# Human amniotic fluid at about 26 versus about 20 weeks of gestation

Banked amniotic fluid from amniocenteses at about 26 weeks was compared with fluid taken at about 20 weeks, each sample from a different pregnancy. Albumin was removed before digestion. The fluid gathers secretions from fetal lungs, gut, kidneys and skin, so its make-up follows fetal organ development.

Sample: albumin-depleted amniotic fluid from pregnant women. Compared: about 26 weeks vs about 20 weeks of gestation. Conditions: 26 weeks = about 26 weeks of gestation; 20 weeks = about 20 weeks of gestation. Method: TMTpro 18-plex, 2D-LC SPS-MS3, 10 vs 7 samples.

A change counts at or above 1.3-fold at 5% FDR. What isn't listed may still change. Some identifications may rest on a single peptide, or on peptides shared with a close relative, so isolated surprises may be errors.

Of 1367 proteins tested, 96 were higher and 98 lower in “26 weeks” than in “20 weeks”.

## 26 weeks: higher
  TAC3	4.1-fold, 9/10 agree, q=0.01
  SFTPD	3.7-fold, 10/10 agree, q=1e-05
  MUC7	3.6-fold, 10/10 agree, q=2e-05
  HP	3.3-fold, 10/10 agree, q=0.005
  TCN1	3.2-fold, 10/10 agree, q=4e-05
  ICAM1	3.1-fold, 10/10 agree, q=4e-07
  BPIFB2	3.1-fold, 10/10 agree, q=2e-05
  LTF	2.9-fold, 10/10 agree, q=3e-05
  S100A8	2.8-fold, 10/10 agree, q=0.0007
  SLPI	2.8-fold, 10/10 agree, q=0.0008
  PENK	2.7-fold, 7/7 agree, q=0.006
  S100A9	2.6-fold, 10/10 agree, q=0.0008
  SCGB1C2	2.3-fold, 5/6 agree, q=0.05
  MUC5B	2.3-fold, 10/10 agree, q=2e-05
  HPX	2.3-fold, 10/10 agree, q=0.008
  HMGA1	2.3-fold, 10/10 agree, q=0.006
  ZG16B	2.3-fold, 10/10 agree, q=0.01
  FABP5	2.2-fold, 9/10 agree, q=0.007
  DSG3	2.2-fold, 10/10 agree, q=0.0008
  NAPSA	2.2-fold, 10/10 agree, q=0.003
  BPIFB4	2.2-fold, 10/10 agree, q=0.0007
  ADIRF	2.1-fold, 7/7 agree, q=0.0003
  MSLN	2.1-fold, 10/10 agree, q=0.002
  H1-4	2.1-fold, 9/10 agree, q=0.04
  CLIC5	2.1-fold, 10/10 agree, q=0.04
  CST6	2-fold, 10/10 agree, q=0.001
  CAVIN1	2-fold, 7/7 agree, q=0.03
  LYZ	2-fold, 10/10 agree, q=0.001
  HSPB1	2-fold, 10/10 agree, q=0.0004
  HMCN2	1.9-fold, 10/10 agree, q=0.005
  UMOD	1.9-fold, 10/10 agree, q=0.0003
  CTSC	1.9-fold, 10/10 agree, q=0.0003
  DPT	1.9-fold, 9/10 agree, q=0.005
  GPM6A	1.8-fold, 6/6 agree, q=0.004
  SERPINB5	1.8-fold, 10/10 agree, q=0.0003
  SFTPB	1.8-fold, 10/10 agree, q=0.004
  IVL	1.8-fold, 9/10 agree, q=0.007
  TMPRSS11D	1.8-fold, 10/10 agree, q=0.007
  CAST	1.8-fold, 10/10 agree, q=0.003
  SCEL	1.8-fold, 9/10 agree, q=0.005
  IL1RN	1.7-fold, 10/10 agree, q=0.0009
  NCL	1.7-fold, 9/10 agree, q=0.04
  SERPINA12	1.7-fold, 8/10 agree, q=0.04
  PI15	1.6-fold, 10/10 agree, q=0.004
  CRISP3	1.6-fold, 9/10 agree, q=0.005
  CSTB	1.6-fold, 9/10 agree, q=0.004
  PKP1	1.6-fold, 7/7 agree, q=0.02
  ENDOU	1.6-fold, 10/10 agree, q=0.003
  FAM3D	1.6-fold, 9/10 agree, q=0.009
  SERPINB13	1.6-fold, 10/10 agree, q=0.004
  GBP6	1.6-fold, 9/10 agree, q=0.03
  DSP	1.6-fold, 10/10 agree, q=0.001
  SERPINB1	1.6-fold, 10/10 agree, q=0.002
  CFL1	1.6-fold, 10/10 agree, q=0.001
  GAS6	1.5-fold, 9/10 agree, q=0.005
  FOLR1	1.5-fold, 9/10 agree, q=0.01
  HEG1	1.5-fold, 10/10 agree, q=0.04
  KLK11	1.5-fold, 7/7 agree, q=0.01
  PPL	1.5-fold, 10/10 agree, q=0.001
  CTSH	1.5-fold, 10/10 agree, q=0.001
  LPO	1.5-fold, 10/10 agree, q=0.01
  ERO1A	1.5-fold, 10/10 agree, q=0.007
  PIGR	1.5-fold, 8/10 agree, q=0.02
  BLMH	1.5-fold, 10/10 agree, q=0.004
  LAIR1	1.5-fold, 10/10 agree, q=0.003
  PRDX1	1.5-fold, 10/10 agree, q=0.002
  TPD52	1.5-fold, 9/10 agree, q=0.03
  PGD	1.5-fold, 10/10 agree, q=0.02
  DPYSL2	1.5-fold, 9/10 agree, q=0.03
  PI16	1.5-fold, 10/10 agree, q=0.02
  CLEC3B	1.5-fold, 9/10 agree, q=0.01
  GLG1	1.4-fold, 6/7 agree, q=0.05
  TPPP3	1.4-fold, 10/10 agree, q=0.02
  CPE	1.4-fold, 9/10 agree, q=0.02
  MMRN1	1.4-fold, 7/10 agree, q=0.04
  SLK	1.4-fold, 10/10 agree, q=0.03
  CONT_074, keratin 19, type I, cytoskeletal	1.4-fold, 10/10 agree, q=0.004
  MYH14	1.4-fold, 10/10 agree, q=0.0005
  HMCN1	1.4-fold, 10/10 agree, q=0.007
  DYNLL1	1.4-fold, 10/10 agree, q=0.0007
  CRABP2	1.4-fold, 10/10 agree, q=0.01
  KLK13	1.4-fold, 9/10 agree, q=0.05
  EVPL	1.4-fold, 9/10 agree, q=0.03
  TXN	1.4-fold, 10/10 agree, q=0.02
  CD59	1.4-fold, 10/10 agree, q=0.04
  ANXA2	1.4-fold, 10/10 agree, q=0.002
  S100A4	1.3-fold, 9/10 agree, q=0.04
  CYCS	1.3-fold, 9/10 agree, q=0.04
  GPRC5A	1.3-fold, 10/10 agree, q=0.02
  ME1	1.3-fold, 10/10 agree, q=0.02
  CAPS	1.3-fold, 9/10 agree, q=0.02
  ACP3	1.3-fold, 10/10 agree, q=0.04
  HSPD1	1.3-fold, 9/10 agree, q=0.03
  STIP1	1.3-fold, 9/10 agree, q=0.05
  H2BC11	1.3-fold, 9/10 agree, q=0.04
  CLIC3	1.3-fold, 10/10 agree, q=0.01

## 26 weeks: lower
  ITGA1	4.3-fold, 7/7 agree, q=0.0001
  MEP1A	4-fold, 8/10 agree, q=0.02
  IGSF1	3.6-fold, 10/10 agree, q=3e-05
  SI	3.4-fold, 8/10 agree, q=0.05
  APOB	3.2-fold, 10/10 agree, q=0.003
  NT5E	2.9-fold, 8/10 agree, q=0.004
  HBG2	2.8-fold, 7/7 agree, q=0.03
  HAPLN1	2.8-fold, 10/10 agree, q=0.0004
  COL3A1	2.7-fold, 10/10 agree, q=0.002
  DCN	2.7-fold, 10/10 agree, q=0.003
  COL1A2	2.6-fold, 10/10 agree, q=0.001
  TGFBI	2.6-fold, 10/10 agree, q=0.0003
  GGT1	2.6-fold, 8/10 agree, q=0.006
  ACE2	2.5-fold, 9/10 agree, q=0.005
  FTL	2.5-fold, 10/10 agree, q=0.003
  SPARC	2.5-fold, 10/10 agree, q=0.0002
  AFP	2.5-fold, 10/10 agree, q=0.0007
  FMOD	2.4-fold, 10/10 agree, q=0.0008
  LAMA2	2.4-fold, 10/10 agree, q=0.002
  RPIA	2.3-fold, 6/6 agree, q=0.02
  LAMC1	2.3-fold, 9/10 agree, q=0.003
  FREM1	2.2-fold, 7/7 agree, q=0.007
  SRPX	2.2-fold, 7/7 agree, q=0.005
  LAMB1	2.2-fold, 10/10 agree, q=0.004
  HBG1	2.2-fold, 8/10 agree, q=0.05
  COL8A1	2.2-fold, 9/10 agree, q=0.008
  PLOD2	2-fold, 10/10 agree, q=0.0003
  ACY1	2-fold, 6/6 agree, q=0.04
  COL1A1	2-fold, 10/10 agree, q=0.003
  LAMB3	2-fold, 10/10 agree, q=0.005
  ITGB1	1.9-fold, 9/10 agree, q=0.002
  OLFML3	1.9-fold, 10/10 agree, q=0.002
  SPON1	1.9-fold, 9/10 agree, q=0.002
  POSTN	1.9-fold, 10/10 agree, q=0.002
  VCAN	1.9-fold, 10/10 agree, q=0.002
  COL5A1	1.9-fold, 10/10 agree, q=0.0008
  HTRA3	1.9-fold, 9/10 agree, q=0.03
  LAMC3	1.9-fold, 10/10 agree, q=0.002
  MXRA5	1.9-fold, 10/10 agree, q=0.003
  CTHRC1	1.8-fold, 10/10 agree, q=0.002
  CDHR5	1.8-fold, 6/7 agree, q=0.05
  FOLH1	1.8-fold, 7/7 agree, q=0.01
  LAMA3	1.7-fold, 9/10 agree, q=0.01
  SVEP1	1.7-fold, 10/10 agree, q=0.006
  AEBP1	1.7-fold, 9/10 agree, q=0.007
  CILP	1.7-fold, 9/10 agree, q=0.04
  PCOLCE	1.7-fold, 10/10 agree, q=0.001
  LAMC2	1.7-fold, 10/10 agree, q=0.004
  C1R	1.7-fold, 10/10 agree, q=0.01
  FBLN2	1.7-fold, 10/10 agree, q=0.003
  GH1	1.6-fold, 7/10 agree, q=0.04
  EHD1	1.6-fold, 7/7 agree, q=0.01
  FBLN1	1.6-fold, 9/10 agree, q=0.004
  GALNT5	1.6-fold, 10/10 agree, q=0.0005
  SCGB3A1	1.6-fold, 9/10 agree, q=0.01
  SEZ6L2	1.6-fold, 7/7 agree, q=0.04
  ADGRE5	1.6-fold, 7/7 agree, q=0.01
  TNXB	1.6-fold, 10/10 agree, q=0.005
  LAMB2	1.6-fold, 9/10 agree, q=0.02
  C1S	1.6-fold, 10/10 agree, q=0.01
  COL7A1	1.6-fold, 9/10 agree, q=0.02
  LOXL2	1.6-fold, 10/10 agree, q=0.006
  PAMR1	1.6-fold, 9/10 agree, q=0.03
  PLOD1	1.6-fold, 10/10 agree, q=0.0006
  COL6A1	1.6-fold, 10/10 agree, q=0.02
  FBN1	1.5-fold, 9/10 agree, q=0.02
  APOE	1.5-fold, 9/10 agree, q=0.01
  LOXL1	1.5-fold, 10/10 agree, q=0.02
  XYLT1	1.5-fold, 7/7 agree, q=0.01
  COL5A2	1.5-fold, 10/10 agree, q=0.02
  MAN1C1	1.5-fold, 6/6 agree, q=0.05
  EXT2	1.5-fold, 10/10 agree, q=0.001
  MRC2	1.5-fold, 10/10 agree, q=0.002
  MFGE8	1.5-fold, 8/10 agree, q=0.03
  LOXL3	1.4-fold, 10/10 agree, q=0.003
  LRP1	1.4-fold, 10/10 agree, q=0.004
  ACE	1.4-fold, 10/10 agree, q=0.04
  TGFBR3	1.4-fold, 10/10 agree, q=0.004
  COL14A1	1.4-fold, 9/10 agree, q=0.04
  LTBP1	1.4-fold, 10/10 agree, q=0.007
  FAT4	1.4-fold, 10/10 agree, q=0.01
  CSPG4	1.4-fold, 10/10 agree, q=0.003
  RCN1	1.4-fold, 9/10 agree, q=0.02
  F13A1	1.4-fold, 9/10 agree, q=0.04
  ADA	1.4-fold, 9/10 agree, q=0.01
  SERPINB9	1.4-fold, 10/10 agree, q=0.01
  WNT5A	1.4-fold, 8/10 agree, q=0.04
  DCBLD2	1.4-fold, 7/7 agree, q=0.04
  LAMA5	1.4-fold, 9/10 agree, q=0.02
  COL12A1	1.4-fold, 9/10 agree, q=0.04
  PTK7	1.4-fold, 10/10 agree, q=0.02
  FBN2	1.3-fold, 10/10 agree, q=0.02
  PTPRD	1.3-fold, 9/10 agree, q=0.04
  C1QC	1.3-fold, 9/10 agree, q=0.04
  FAH	1.3-fold, 7/7 agree, q=0.05
  AKR1B1	1.3-fold, 8/10 agree, q=0.02
  CLEC11A	1.3-fold, 8/10 agree, q=0.04
  EXT1	1.3-fold, 9/10 agree, q=0.03

Secreted airway and salivary-type defence proteins rise, including surfactant protein D, mucin-7, mucin-5B, lactotransferrin, S100A8/S100A9 and antileukoproteinase. Intestinal enzymes (sucrase-isomaltase, meprin A), fetal haemoglobin gamma chains, alpha-fetoprotein and many collagens and laminins fall. The samples are cross-sectional, so differences between women add to the change with gestational age.